Title: Protein abundance in mouse embryonic fibroblasts treated with non-targeting control siRNA (1 to 416 of 3744)

Mouse embryonic fibroblasts were transfected with a non-targeting control siRNA and given vehicle (DMSO) before being lysed whole in urea buffer. Their proteins were measured by label-free mass spectrometry. These cells are the baseline against which CLPP knockdown and inhibition of mitochondrial transcription are compared.

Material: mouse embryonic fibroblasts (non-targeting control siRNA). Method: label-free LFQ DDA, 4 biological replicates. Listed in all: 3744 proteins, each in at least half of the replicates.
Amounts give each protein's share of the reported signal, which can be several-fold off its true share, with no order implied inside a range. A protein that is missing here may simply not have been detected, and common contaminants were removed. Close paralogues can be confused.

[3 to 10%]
- Actb
- H2ac12/H2aj/H2ac15/…

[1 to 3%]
- Actc1/Acta1
- Eef1a1
- H2ax
- H4c1
- Hist1h2bp/H2bc12/H2bc4/…
- Hsp90ab1
- Lgals1
- Tuba1b

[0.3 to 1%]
- Ahnak
- Aldoa
- Anxa2
- Cfl1
- Cse1l
- Eef2
- Eno1
- Gapdh
- H3c2
- Hnrnpa2b1
- Hspa8
- Ldha
- Nme2
- Npm1
- Pgam1
- Pkm
- Ppia
- Rplp2
- Rps27a
- S100a6
- Srsf3
- Tubb4b/Tubb4a
- Tubb5
- Vim
- Ywhaz

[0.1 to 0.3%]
- Actn4
- Anxa1
- Anxa5
- Arhgdia
- Ash2l
- Atp5f1a
- Atp5f1b
- Calm3/Calm2/Calm1/…
- Calr
- Cct2
- Cct3
- Dbi
- Ddx5
- Eef1b
- Eef1d
- Eef1g
- Eif3c
- Eif4a1
- Eif5a
- Erh
- Fabp5
- Fau
- Flna
- H1-2
- H2az2/H2az1
- Hint1
- Hmgb1
- Hnrnpa1
- Hnrnpa3
- Hnrnpab
- Hnrnpd
- Hnrnph1
- Hnrnpk
- Hnrnpu
- Hsp90aa1
- Hsp90b1
- Hspa5
- Hspd1
- Hspe1
- Lmna
- Mdh2
- Med27
- Mif
- Msn
- Myh9
- Myl12a
- Myl6
- Naca
- Ncl
- P4hb
- Pcbp1
- Pdia3
- Pebp1
- Pfn1
- Pgk1
- Phgdh
- Prdx1
- Prdx4
- Psap
- Psmd11
- Ptges3
- Ptma
- Rack1
- Ran/Rasl2-9
- Rbm3
- Rpl10/Rpl10l
- Rpl10a
- Rpl11
- Rpl12
- Rpl13
- Rpl15
- Rpl17
- Rpl19
- Rpl22
- Rpl23
- Rpl23a
- Rpl27
- Rpl27a
- Rpl3
- Rpl30
- Rpl31
- Rpl35
- Rpl36a
- Rpl4
- Rpl5
- Rpl6
- Rpl8
- Rpl9
- Rplp0
- Rplp1
- Rps11
- Rps12
- Rps13
- Rps14
- Rps16
- Rps18
- Rps19
- Rps2
- Rps20
- Rps25
- Rps26
- Rps27l
- Rps28
- Rps3
- Rps3a
- Rps4x
- Rps6
- Rps7
- Rps8
- Rpsa
- S100a11
- Serpinh1
- Set
- Slc25a3
- Slc25a5
- Sod1
- Stip1
- Tagln2
- Tpi1
- Tpm1
- Tpm3
- Tpm3-rs7
- Tpt1
- Txn
- Vcp
- Ybx1
- Ywhab
- Ywhae
- Ywhaq

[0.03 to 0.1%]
- Aars1
- Abracl
- Acat1
- Acat2
- Acly
- Aco2
- Actn1
- Actr1a
- Adsl
- Adss2
- Afg2a
- Ahcy
- Ahnak2
- Alyref/Alyref2
- Anp32a
- Anp32b
- Anp32e
- Anxa3
- Anxa4
- Arf1/Arf3
- Arf4
- Atp5f1d
- Atp6v1d
- Banf1
- Basp1
- Btf3
- C1qbp
- Cald1
- Calu
- Canx
- Cap1
- Caprin1
- Capza2
- Cbx3
- Cct4
- Cct5
- Cct6a
- Cct7
- Cct8
- Cd63
- Cdc37
- Cdc42
- Cdk1
- Cdv3
- Cenpf
- Chchd2
- Ckap4
- Clic1
- Cltc
- Cnn2
- Col1a1
- Cpsf7
- Cs
- Cstb
- Ctsb
- Cux1
- Cyb5r3
- Cycs
- Ddx21
- Ddx39b
- Ddx3x/D1Pas1
- Dhx9
- Dpysl2
- Dstn
- Dynll2
- Efcab3
- Ehd1
- Eif1/Eif1b
- Eif2s1
- Eif3b
- Eif3i
- Eif4h
- Eif6
- Elob
- Esd
- Fasn
- Fbl
- Fdps
- Fkbp1a
- Flnb
- Flot2
- Fscn1
- Fus
- G3bp1
- Ganab
- Gdi2
- Gga2
- Gm49804
- Gnas
- Gnb2
- Got2
- Gpi
- Gsn
- Gstp1/Gstp2
- H1-4
- H1-5
- Hdgf
- Hmgb2
- Hnrnpa0
- Hnrnpc
- Hnrnpf
- Hnrnpl
- Hnrnpm
- Hspa4
- Hspa9
- Hsph1
- Idi1
- Impdh2
- Iqgap1
- Kars1
- Khsrp
- Kpna2
- Kpnb1
- Lamp1
- Lgals3
- Lmnb1
- Lrrc59
- Mapre1
- Marcks
- Mdh1
- Mrpl49
- Mtpn
- Mybbp1a
- Myh10
- Nap1l1
- Nars1
- Nedd4
- Nes
- Nme1
- Nono
- Nt5c
- Numa1
- Pa2g4
- Pabpc1
- Pcbp2
- Pcna
- Pdia6
- Pgd
- Phb1
- Phb2
- Plec
- Ppa1
- Ppp1ca
- Ppp2r1a
- Prdx2
- Prdx3
- Prdx6
- Prpf19
- Psat1
- Psma1
- Psma3
- Psma5
- Psma6
- Psmb4
- Psmb6
- Psmc4
- Psmd2
- Ptbp1
- Qki
- Rab1a
- Rab6a/Rab6b
- Rab7a
- Rac1/Rac3
- Ranbp1
- Rangap1
- Rbbp4
- Rbbp7
- Rbmxl1
- Rhoa
- Rnh1
- Rpl13a
- Rpl14
- Rpl18
- Rpl18a
- Rpl21
- Rpl22l1
- Rpl24
- Rpl26
- Rpl28
- Rpl29
- Rpl32
- Rpl34
- Rpl36
- Rpl38
- Rpl7
- Rpl7a
- Rpn1
- Rpn2
- Rps10
- Rps15
- Rps15a
- Rps17
- Rps21
- Rps23
- Rps24
- Rps27
- Rps29
- Rps5
- Rps9
- Rtn4
- S100a10
- S100a4
- Sars1
- Septin11
- Septin2
- Serbp1
- Sfpq
- Shmt2
- Slc25a4
- Snd1
- Snrpd1
- Snrpd2
- Snrpd3
- Snrpf
- Snu13
- Srsf1
- Srsf6
- Srsf7
- St13
- Stk24
- Stmn1
- Sumo2
- Tagln
- Taldo1
- Tardbp
- Tbl2
- Tcp1
- Tkt
- Tmpo
- Tp53
- Tpm4
- Tuba1a/Tuba3a
- Tubb2a
- Tubb6
- Txndc5
- Txnl1
- U2af1
- U2af2
- Uba1
- Ube2d3/Ube2d2
- Ube2i
- Ube2n
- Ube2v1
- Uqcrh
- Vars1
- Vcl
- Vdac1
- Vdac2
- Wdr1
- Ybx3
- Ywhag
- Ywhah

Core histones, cytoplasmic actin, tubulins, translation factors and glycolytic enzymes dominate, as expected for proliferating cultured cells. Fibroblast-typical proteins such as galectin-1, S100-A6, vimentin and the collagen chaperone serpin H1 also rank high. The alpha-actin entry probably reflects peptides shared among actin isoforms and not muscle actin.